**E2f5, Transcription factor E2F5 in Mus musculus**

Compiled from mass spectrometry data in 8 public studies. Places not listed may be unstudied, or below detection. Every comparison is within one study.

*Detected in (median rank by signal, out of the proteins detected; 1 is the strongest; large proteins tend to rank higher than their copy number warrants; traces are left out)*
pluripotent stem cells: no. 3000 of 7000 (1 study)
late 1-cell embryo: no. 2900 of 5200 (2 studies, 2600 to 3300)
oocytes: no. 2400 of 3700 (1 study)
MII oocytes: no. 3000 of 5200 (2 studies, 2700 to 3300)
spinal cord stem cell cultures: no. 4400 of 7700 (1 study)
anterior presomitic mesoderm: no. 4900 of 7500 (1 study)
posterior presomitic mesoderm: no. 4900 of 7400 (1 study)

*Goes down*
late 2-cell embryo vs late 1-cell embryo — mouse oocytes and preimplantation embryos — 3.3x (n=3)
4F mini-oocytes (day 21) vs in vivo fully grown oocytes — oocyte-like cells (mini-oocytes) induced in culture from mouse embryonic stem cells vs fully grown oocytes collected from ovaries of mice — 1.9x (n=3)
8F mini-oocytes (day 21) vs in vivo fully grown oocytes — oocyte-like cells (mini-oocytes) induced in culture from mouse embryonic stem cells vs fully grown oocytes collected from ovaries of mice — 2.6x (n=3)
24 h 2D culture of primary hepatocytes vs whole liver — primary hepatocytes isolated from liver of adult male C57BL/6NTac mice and 2D-cultured vs liver of adult male C57BL/6NTac mice — quantified only in Liver (n=8)